== At3g18050 ((thale cress) hypothetical protein) in Arabidopsis thaliana ==

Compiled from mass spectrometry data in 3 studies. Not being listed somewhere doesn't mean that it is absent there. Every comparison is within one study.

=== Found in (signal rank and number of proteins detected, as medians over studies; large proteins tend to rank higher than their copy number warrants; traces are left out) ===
whole plant; rank 5800 of 8500 (2 studies, 4400 to 7200)

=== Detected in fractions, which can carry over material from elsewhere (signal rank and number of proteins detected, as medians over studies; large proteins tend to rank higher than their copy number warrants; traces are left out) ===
rosette, apoplast; rank 220 of 780 (1 study)

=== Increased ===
cold acclimation vs non-acclimated [apoplastic cell wall-associated proteins extracted with CaCl2 from rosettes of Arabidopsis thaliana accession Col-0]: 1.8x (n=4)

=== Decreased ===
nitrogen starvation vs control with nitrogen, in atg8 nine-gene mutant [Arabidopsis thaliana plants]: quantified only in atg8 control (n=4)